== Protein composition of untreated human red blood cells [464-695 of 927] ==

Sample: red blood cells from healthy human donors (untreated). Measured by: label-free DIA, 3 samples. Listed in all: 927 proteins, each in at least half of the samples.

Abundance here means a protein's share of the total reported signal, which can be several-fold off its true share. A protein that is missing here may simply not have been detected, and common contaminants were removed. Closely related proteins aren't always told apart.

Cullin-2 (CUL2) [Q13617]; 130 ppm
AP-2 complex subunit sigma (AP2S1) [P53680]; 130 ppm
Sulfiredoxin-1 (SRXN1) [Q9BYN0]; 130 ppm
26S proteasome non-ATPase regulatory subunit 13 (PSMD13) [Q9UNM6]; 130 ppm
WD repeat domain phosphoinositide-interacting protein 2 (WIPI2) [Q9Y4P8]; 130 ppm
E3 ubiquitin-protein ligase UBR4 (UBR4) [Q5T4S7]; 130 ppm
Apolipoprotein D (APOD) [P05090]; 130 ppm
Myosin light chain 4 (MYL4) [P12829]; 130 ppm
Isoamyl acetate-hydrolyzing esterase 1 homolog (IAH1) [Q2TAA2]; 120 ppm
Ran GTPase-activating protein 1 (RANGAP1) [P46060]; 120 ppm
Malignant T-cell-amplified sequence 1 (MCTS1) [Q9ULC4]; 120 ppm
NEDD8-activating enzyme E1 regulatory subunit (NAE1) [Q13564]; 120 ppm
NAD(P)H-hydrate epimerase (NAXE) [Q8NCW5]; 120 ppm
Small VCP/p97-interacting protein (SVIP) [Q8NHG7]; 120 ppm
Glucosamine-6-phosphate deaminase 1 (GNPDA1) [P46926]; 120 ppm
Inter-alpha-trypsin inhibitor heavy chain H4 (ITIH4) [Q14624]; 120 ppm
Poly(rC)-binding protein 2 (PCBP2) [Q15366]; 120 ppm
Peroxiredoxin-5, mitochondrial (PRDX5) [P30044]; 120 ppm
Heterogeneous nuclear ribonucleoprotein K (HNRNPK) [P61978]; 120 ppm
Heterogeneous nuclear ribonucleoprotein A1-like 3 (HNRNPA1L3/HNRNPA1) [A0A2R8Y4L2]; 120 ppm
Zinc-alpha-2-glycoprotein (AZGP1) [P25311]; 120 ppm
Phosphopantothenoylcysteine decarboxylase (PPCDC) [Q96CD2]; 120 ppm
Tyrosine-protein phosphatase non-receptor type 11 (PTPN11) [Q06124]; 120 ppm
Ubiquitin thioesterase OTUB1 (OTUB1) [Q96FW1]; 120 ppm
Cell division control protein 42 homolog (CDC42) [P60953]; 120 ppm
Xaa-Pro dipeptidase (PEPD) [P12955]; 120 ppm
Tubulin alpha-1B chain (TUBA1B/TUBA1A/TUBA1C) [P68363]; 120 ppm
Protein AMBP (AMBP) [P02760]; 120 ppm
Serine/threonine-protein phosphatase 6 catalytic subunit (PPP6C) [O00743]; 120 ppm
Junctional adhesion molecule A (F11R) [Q9Y624]; 120 ppm
Copine-3 (CPNE3) [O75131]; 120 ppm
2',3'-cyclic-nucleotide 3'-phosphodiesterase (CNP) [P09543]; 120 ppm
Filamin-A (FLNA) [P21333]; 120 ppm
Peptidyl-prolyl cis-trans isomerase FKBP4 (FKBP4) [Q02790]; 120 ppm
Charged multivesicular body protein 4a (CHMP4A) [Q9BY43]; 120 ppm
Apolipoprotein C-I (APOC1) [P02654]; 110 ppm
Aspartate--tRNA ligase, cytoplasmic (DARS1) [P14868]; 110 ppm
AP-2 complex subunit mu (AP2M1) [Q96CW1]; 110 ppm
CD44 antigen (CD44) [P16070]; 110 ppm
Sec1 family domain-containing protein 1 (SCFD1) [Q8WVM8]; 110 ppm
FAS-associated factor 1 (FAF1) [Q9UNN5]; 110 ppm
Ubiquitin-fold modifier-conjugating enzyme 1 (UFC1) [Q9Y3C8]; 110 ppm
Chronophin (PDXP) [Q96GD0]; 110 ppm
Histone-arginine methyltransferase CARM1 (CARM1) [Q86X55]; 110 ppm
Calreticulin (CALR) [P27797]; 110 ppm
E3 ubiquitin-protein ligase HUWE1 (HUWE1) [Q7Z6Z7]; 110 ppm
Plasma membrane calcium-transporting ATPase 4 (ATP2B4) [P23634]; 110 ppm
Eukaryotic translation initiation factor 2 subunit 3 (EIF2S3) [P41091]; 110 ppm
Argininosuccinate lyase (ASL) [P04424]; 110 ppm
GTPase KRas (KRAS) [P01116]; 110 ppm
Eukaryotic initiation factor 4A-II (EIF4A2) [Q14240]; 110 ppm
Clusterin (CLU) [P10909]; 110 ppm
IST1 homolog (IST1) [P53990]; 100 ppm
Plasma membrane ascorbate-dependent reductase CYBRD1 (CYBRD1) [Q53TN4]; 100 ppm
Afamin (AFM) [P43652]; 100 ppm
Immunoglobulin kappa variable 4-1 (IGKV4-1) [P06312]; 100 ppm
N-acetylneuraminate lyase (NPL) [Q9BXD5]; 100 ppm
Elongation factor 2 (EEF2) [P13639]; 100 ppm
Ras-related protein Rab-7a (RAB7A) [P51149]; 100 ppm
Migration and invasion enhancer 1 (MIEN1) [Q9BRT3]; 100 ppm
Pyrroline-5-carboxylate reductase 3 (PYCR3) [Q53H96]; 100 ppm
Serine/threonine-protein kinase WNK1 (WNK1) [Q9H4A3]; 100 ppm
Deaminated glutathione amidase (NIT1) [Q86X76]; 100 ppm
Dual specificity mitogen-activated protein kinase kinase 2 (MAP2K2) [P36507]; 100 ppm
ADP-sugar pyrophosphatase (NUDT5) [Q9UKK9]; 100 ppm
Ubiquitin carboxyl-terminal hydrolase 9Y (USP9Y) [O00507]; 100 ppm
UBX domain-containing protein 1 (UBXN1) [Q04323]; 100 ppm
Cullin-4A (CUL4A) [Q13619]; 100 ppm
Methylosome protein WDR77 (WDR77) [Q9BQA1]; 99 ppm
Eukaryotic translation initiation factor 3 subunit J (EIF3J) [O75822]; 99 ppm
Dehydrogenase/reductase SDR family member 11 (DHRS11) [Q6UWP2]; 99 ppm
Ras-related protein Rab-35 (RAB35) [Q15286]; 98 ppm
Maturin (MTURN) [Q8N3F0]; 98 ppm
Platelet factor 4 (PF4) [P02776]; 98 ppm
Methylosome subunit pICln (CLNS1A) [P54105]; 98 ppm
Fatty acid synthase (FASN) [P49327]; 97 ppm
Proteasome assembly chaperone 1 (PSMG1) [O95456]; 97 ppm
Anamorsin (CIAPIN1) [Q6FI81]; 97 ppm
Ras-related protein Rab-5B (RAB5B) [P61020]; 96 ppm
Pterin-4-alpha-carbinolamine dehydratase 2 (PCBD2) [Q9H0N5]; 96 ppm
DnaJ homolog subfamily B member 1 (DNAJB1) [P25685]; 96 ppm
Galectin-3 (LGALS3) [P17931]; 96 ppm
Alcohol dehydrogenase class-3 (ADH5) [P11766]; 95 ppm
Thimet oligopeptidase (THOP1) [P52888]; 94 ppm
Ubiquitin thioesterase otulin (OTULIN) [Q96BN8]; 94 ppm
Thrombospondin-1 (THBS1) [P07996]; 94 ppm
Synaptobrevin homolog YKT6 (YKT6) [O15498]; 94 ppm
LanC-like protein 2 (LANCL2) [Q9NS86]; 93 ppm
Mannose-1-phosphate guanylyltransferase regulatory subunit alpha (GMPPA) [Q96IJ6]; 93 ppm
Rab-interacting lysosomal protein (RILP) [Q96NA2]; 93 ppm
Ubiquitin-like modifier-activating enzyme ATG7 (ATG7) [O95352]; 92 ppm
Immunoglobulin-binding protein 1 (IGBP1) [P78318]; 91 ppm
Dynein light chain 2, cytoplasmic (DYNLL2) [Q96FJ2]; 91 ppm
Reticulon-4 (RTN4) [Q9NQC3]; 91 ppm
26S proteasome non-ATPase regulatory subunit 12 (PSMD12) [O00232]; 90 ppm
Isocitrate dehydrogenase [NADP] cytoplasmic (IDH1) [O75874]; 90 ppm
Programmed cell death protein 6 (PDCD6) [O75340]; 90 ppm
MOB kinase activator 1B (MOB1B/MOB1A) [Q7L9L4]; 89 ppm
Diphosphomevalonate decarboxylase (MVD) [P53602]; 89 ppm
Elongin-B (ELOB) [Q15370]; 89 ppm
Phospholysine phosphohistidine inorganic pyrophosphate phosphatase (LHPP) [Q9H008]; 89 ppm
BH3-interacting domain death agonist (BID) [P55957]; 89 ppm
Ras-related protein Rab-14 (RAB14) [P61106]; 88 ppm
Guanine nucleotide-binding protein G(I)/G(S)/G(T) subunit beta-1 (GNB1) [P62873]; 88 ppm
NEDD8-activating enzyme E1 catalytic subunit (UBA3) [Q8TBC4]; 88 ppm
ATP-dependent RNA helicase A (DHX9) [Q08211]; 88 ppm
C4b-binding protein alpha chain (C4BPA) [P04003]; 88 ppm
Mitogen-activated protein kinase 1 (MAPK1) [P28482]; 88 ppm
Histone H3.1 (H3C1/H3-3A/H3-4/…) [P68431]; 87 ppm
Xaa-Pro aminopeptidase 1 (XPNPEP1) [Q9NQW7]; 87 ppm
1,4-alpha-glucan-branching enzyme (GBE1) [Q04446]; 86 ppm
CTP synthase 1 (CTPS1) [P17812]; 86 ppm
Myosin regulatory light chain 12B (MYL12B/MYL12A) [O14950]; 85 ppm
Ras-related protein Rab-21 (RAB21) [Q9UL25]; 85 ppm
Cullin-5 (CUL5) [Q93034]; 85 ppm
Microtubule-associated protein RP/EB family member 1 (MAPRE1) [Q15691]; 85 ppm
Methionine adenosyltransferase 2 subunit beta (MAT2B) [Q9NZL9]; 85 ppm
Regulator of G-protein signaling 10 (RGS10) [O43665]; 85 ppm
Aldo-keto reductase family 1 member B1 (AKR1B1) [P15121]; 85 ppm
Acyl-CoA-binding protein (DBI) [P07108]; 84 ppm
Exopolyphosphatase PRUNE1 (PRUNE1) [Q86TP1]; 84 ppm
Axin interactor, dorsalization-associated protein (AIDA) [Q96BJ3]; 84 ppm
Protein diaphanous homolog 1 (DIAPH1) [O60610]; 83 ppm
Bone marrow proteoglycan (PRG2) [P13727]; 83 ppm
Myosin light chain 6B (MYL6B/MYL6) [P14649]; 83 ppm
Quinone oxidoreductase PIG3 (TP53I3) [Q53FA7]; 83 ppm
Tropomyosin alpha-4 chain (TPM4) [P67936]; 83 ppm
Complement factor B (CFB) [P00751]; 81 ppm
Histidine-rich glycoprotein (HRG) [P04196]; 80 ppm
EH domain-containing protein 1 (EHD1) [Q9H4M9]; 80 ppm
Prothrombin (F2) [P00734]; 80 ppm
Eukaryotic translation initiation factor 2 subunit 1 (EIF2S1) [P05198]; 80 ppm
Phosphopantothenate--cysteine ligase (PPCS) [Q9HAB8]; 79 ppm
Hsp90 co-chaperone Cdc37 (CDC37) [Q16543]; 79 ppm
TBC1 domain family member 24 (TBC1D24) [Q9ULP9]; 79 ppm
Gamma-enolase (ENO2) [P09104]; 78 ppm
14-3-3 protein gamma (YWHAG) [P61981]; 77 ppm
COP9 signalosome complex subunit 7a (COPS7A) [Q9UBW8]; 77 ppm
Ribulose-phosphate 3-epimerase (RPE) [Q96AT9]; 77 ppm
Adapter molecule crk (CRK) [P46108]; 77 ppm
Bis(5'-nucleosyl)-tetraphosphatase [asymmetrical] (NUDT2) [P50583]; 76 ppm
Translin-associated protein X (TSNAX) [Q99598]; 76 ppm
Serine/threonine-protein phosphatase 6 regulatory subunit 3 (PPP6R3) [Q5H9R7]; 76 ppm
Peflin (PEF1) [Q9UBV8]; 76 ppm
Eosinophil peroxidase (EPX) [P11678]; 75 ppm
Enolase-phosphatase E1 (ENOPH1) [Q9UHY7]; 74 ppm
Endophilin-B2 (SH3GLB2) [Q9NR46]; 74 ppm
Ras-related protein Ral-A (RALA) [P11233]; 73 ppm
Apolipoprotein C-II (APOC2) [P02655]; 73 ppm
Hepatocyte growth factor-regulated tyrosine kinase substrate (HGS) [O14964]; 73 ppm
Deoxyribonuclease TATDN1 (TATDN1) [Q6P1N9]; 73 ppm
Syntaxin-7 (STX7) [O15400]; 73 ppm
Coagulation factor XII (F12) [P00748]; 73 ppm
Inter-alpha-trypsin inhibitor heavy chain H1 (ITIH1) [P19827]; 73 ppm
2',5'-phosphodiesterase 12 (PDE12) [Q6L8Q7]; 72 ppm
Ubiquitin carboxyl-terminal hydrolase isozyme L5 (UCHL5) [Q9Y5K5]; 72 ppm
Phosphatidylinositol-binding clathrin assembly protein (PICALM) [Q13492]; 72 ppm
Dynactin subunit 3 (DCTN3) [O75935]; 71 ppm
Rabankyrin-5 (ANKFY1) [Q9P2R3]; 71 ppm
3'(2'),5'-bisphosphate nucleotidase 1 (BPNT1) [O95861]; 71 ppm
Crk-like protein (CRKL) [P46109]; 71 ppm
Endoplasmic reticulum membrane adapter protein XK (XK) [P51811]; 70 ppm
Glutathione S-transferase Mu 3 (GSTM3) [P21266]; 70 ppm
Proteasome adapter and scaffold protein ECM29 (ECPAS) [Q5VYK3]; 70 ppm
Polypyrimidine tract-binding protein 1 (PTBP1) [P26599]; 70 ppm
26S proteasome non-ATPase regulatory subunit 4 (PSMD4) [P55036]; 70 ppm
Elongin-C (ELOC) [Q15369]; 70 ppm
Tubulin-specific chaperone cofactor E-like protein (TBCEL) [Q5QJ74]; 70 ppm
Grancalcin (GCA) [P28676]; 69 ppm
Annexin A5 (ANXA5) [P08758]; 69 ppm
Eukaryotic translation initiation factor 1A, Y-chromosomal (EIF1AY) [O14602]; 69 ppm
Dynactin subunit 1 (DCTN1) [Q14203]; 68 ppm
Pyridoxal phosphate homeostasis protein (PLPBP) [O94903]; 68 ppm
RNA-binding protein 8A (RBM8A) [Q9Y5S9]; 68 ppm
Ataxin-3 (ATXN3) [P54252]; 68 ppm
5-hydroxymethyl-dUMP N-hydrolase (DNPH1) [O43598]; 68 ppm
Vimentin (VIM) [P08670]; 68 ppm
Peroxiredoxin-4 (PRDX4) [Q13162]; 68 ppm
Proteasome assembly chaperone 2 (PSMG2) [Q969U7]; 68 ppm
Acyl-protein thioesterase 1 (LYPLA1) [O75608]; 67 ppm
Geranylgeranyl transferase type-2 subunit beta (RABGGTB) [P53611]; 67 ppm
Serum amyloid P-component (APCS) [P02743]; 66 ppm
Vacuolar protein-sorting-associated protein 25 (VPS25) [Q9BRG1]; 66 ppm
Maleylacetoacetate isomerase (GSTZ1) [O43708]; 66 ppm
2-iminobutanoate/2-iminopropanoate deaminase (RIDA) [P52758]; 66 ppm
Hepatoma-derived growth factor (HDGF) [P51858]; 65 ppm
SH3 domain-binding glutamic acid-rich-like protein 2 (SH3BGRL2) [Q9UJC5]; 65 ppm
Glutathione S-transferase theta-1 (GSTT1) [P30711]; 65 ppm
CYFIP-related Rac1 interactor B (CYRIB) [Q9NUQ9]; 64 ppm
Prolyl endopeptidase (PREP) [P48147]; 64 ppm
Serine/threonine-protein phosphatase 2A 65 kDa regulatory subunit A beta isoform (PPP2R1B) [P30154]; 64 ppm
Importin subunit alpha-4 (KPNA3) [O00505]; 64 ppm
Ribonucleoside-diphosphate reductase large subunit (RRM1) [P23921]; 64 ppm
Histone H4 (H4C1) [P62805]; 64 ppm
Ribosomal protein S6 kinase alpha-3 (RPS6KA3) [P51812]; 63 ppm
Importin subunit alpha-7 (KPNA6) [O60684]; 63 ppm
Cysteine--tRNA ligase, cytoplasmic (CARS1) [P49589]; 63 ppm
Mitochondrial enolase superfamily member 1 (ENOSF1) [Q7L5Y1]; 63 ppm
Complement factor H (CFH) [P08603]; 63 ppm
Probable tRNA(His) guanylyltransferase (THG1L) [Q9NWX6]; 62 ppm
Blood group Rh(D) polypeptide (RHD) [Q02161]; 62 ppm
Immunity-related GTPase family Q protein (IRGQ) [Q8WZA9]; 62 ppm
Basal cell adhesion molecule (BCAM) [P50895]; 62 ppm
Glia maturation factor beta (GMFB) [P60983]; 62 ppm
26S proteasome non-ATPase regulatory subunit 7 (PSMD7) [P51665]; 62 ppm
Tyrosine--tRNA ligase, cytoplasmic (YARS1) [P54577]; 61 ppm
Plasma kallikrein (KLKB1) [P03952]; 61 ppm
ADP-ribosylation factor 6 (ARF6) [P62330]; 61 ppm
GMP reductase 2 (GMPR2) [Q9P2T1]; 61 ppm
Immunoglobulin heavy constant gamma 4 (IGHG4) [P01861]; 61 ppm
Lactotransferrin (LTF) [P02788]; 61 ppm
Vinculin (VCL) [P18206]; 61 ppm
Alpha-actinin-1 (ACTN1) [P12814]; 60 ppm
Eukaryotic translation initiation factor 2 subunit 2 (EIF2S2) [P20042]; 60 ppm
Activator of 90 kDa heat shock protein ATPase homolog 1 (AHSA1) [O95433]; 60 ppm
Acetylcholinesterase (ACHE) [P22303]; 60 ppm
Ras-related protein Rab-6B (RAB6B) [Q9NRW1]; 60 ppm
Charged multivesicular body protein 2a (CHMP2A) [O43633]; 60 ppm
Synaptic vesicle membrane protein VAT-1 homolog (VAT1) [Q99536]; 60 ppm
Protein disulfide-isomerase A3 (PDIA3) [P30101]; 59 ppm
NudC domain-containing protein 1 (NUDCD1) [Q96RS6]; 59 ppm
Ras-related protein Rab-5C (RAB5C) [P51148]; 59 ppm
Polyadenylate-binding protein-interacting protein 1 (PAIP1) [Q9H074]; 59 ppm
Apolipoprotein E (APOE) [P02649]; 59 ppm
Drebrin-like protein (DBNL) [Q9UJU6]; 59 ppm
Complement C1q subcomponent subunit B (C1QB) [P02746]; 59 ppm
Lysophospholipase-like protein 1 (LYPLAL1) [Q5VWZ2]; 59 ppm
Heme-binding protein 2 (HEBP2) [Q9Y5Z4]; 59 ppm
Hsp70-binding protein 1 (HSPBP1) [Q9NZL4]; 58 ppm
Calcium-binding protein 39 (CAB39) [Q9Y376]; 58 ppm
Cysteine and histidine-rich domain-containing protein 1 (CHORDC1) [Q9UHD1]; 58 ppm
Dual specificity mitogen-activated protein kinase kinase 3 (MAP2K3) [P46734]; 58 ppm